## PE 17:0_22:5

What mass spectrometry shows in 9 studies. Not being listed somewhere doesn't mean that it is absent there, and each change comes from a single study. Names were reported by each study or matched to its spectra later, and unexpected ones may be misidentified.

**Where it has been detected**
bone marrow-derived macrophages (Mus musculus) | 2 studies
MCF-7 cells (Homo sapiens) | 1 study
T-47D cells (Homo sapiens) | 1 study
A549 cells (Homo sapiens) | 1 study
adrenal gland (Mus musculus) | 1 study
brown adipose tissue (Mus musculus) | 1 study
liver (Mus musculus) | 1 study
skeletal muscle (Mus musculus) | 1 study
heart (Mus musculus) | 1 study
spleen (Myotis lucifugus) | 1 study
spleen (Myotis lucifugus with Pseudogymnoascus destructans) | 1 study
white adipose tissue (Myotis lucifugus) | 1 study

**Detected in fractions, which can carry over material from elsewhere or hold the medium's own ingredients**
heart, mitochondria (Mus musculus) | 1 study

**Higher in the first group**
bone marrow-derived macrophages from male C57BL/6J mice; TLR2 ligand (48 h) vs untreated: quantified only in TLR2 (n=4)
bone marrow-derived macrophages from male C57BL/6J mice; TLR7 ligand (48 h) vs untreated: quantified only in TLR7 (n=4)
bone marrow-derived macrophages from male C57BL/6J mice; TLR9 ligand (48 h) vs untreated: quantified only in TLR9 (n=4)
bone marrow-derived macrophages from male C57BL/6J mice; TLR3 ligand (48 h) vs no ligand, both preloaded with acetylated LDL: 1.6× (n=4)
bone marrow-derived macrophages from male C57BL/6J mice; TLR9 ligand (48 h) vs no ligand, both preloaded with acetylated LDL: 1.5× (n=4)
bone marrow-derived macrophages differentiated in culture from C57BL/6J mice; TLR2 ligand (24 h) vs untreated: 1.6× (n=4)
bone marrow-derived macrophages differentiated in culture from C57BL/6J mice; TLR3 ligand (24 h) vs untreated: 1.5× (n=4)
bone marrow-derived macrophages differentiated in culture from C57BL/6J mice; TLR4 ligand (24 h) vs untreated: 1.9× (n=4)
bone marrow-derived macrophages differentiated in culture from C57BL/6J mice; TLR7 ligand (24 h) vs untreated: 1.8× (n=4); this study has 6 more such comparisons
bone marrow-derived macrophages from C57BL/6J mice; TLR2 ligand (48 h) vs untreated, wild type: 2.4× (n=4)
bone marrow-derived macrophages from C57BL/6J mice; TLR3 ligand (48 h) vs untreated, wild type: 2.2× (n=3)
bone marrow-derived macrophages from C57BL/6J mice; TLR4 ligand (48 h) vs untreated, wild type: 3× (n=4)
bone marrow-derived macrophages from C57BL/6J mice; TLR2 ligand (48 h) vs untreated: 1.8× (n=4)
bone marrow-derived macrophages from C57BL/6J mice; TLR3 ligand (48 h) vs untreated: 2× (n=4)
bone marrow-derived macrophages from C57BL/6J mice; TLR4 ligand (48 h) vs untreated: 3.3× (n=4)
bone marrow-derived macrophages from C57BL/6J mice; TLR7 ligand (48 h) vs untreated: 1.8× (n=4); this study has 2 more such comparisons
bone marrow-derived macrophages from C57BL/6J mice, wild-type; interferon-beta vs untreated: 1.7× (n=4)
bone marrow-derived macrophages from C57BL/6J mice, wild-type; interferon-gamma vs untreated: 1.6× (n=4)
bone marrow-derived macrophages from C57BL/6J mice, wild-type; TLR3 ligand vs untreated: 1.6× (n=4)
bone marrow-derived macrophages from C57BL/6J mice, wild-type; TLR4 ligand vs untreated: 1.9× (n=4)
bone marrow-derived macrophages from C57BL/6J mice, wild-type; TLR4 ligand plus interferon-gamma vs untreated: 2.8× (n=4)
bone marrow-derived macrophages from mice; LPS plus IFNγ vs untreated: 4.3× (n=4)
liver of 8-10 week old male C57BL/6J mice; Fads2 knockout vs wild type: 1.6× (n=3)
human T-47D breast cancer cells; palbociclib (200 nM, 7 days) vs DMSO: 1.8× (n=4)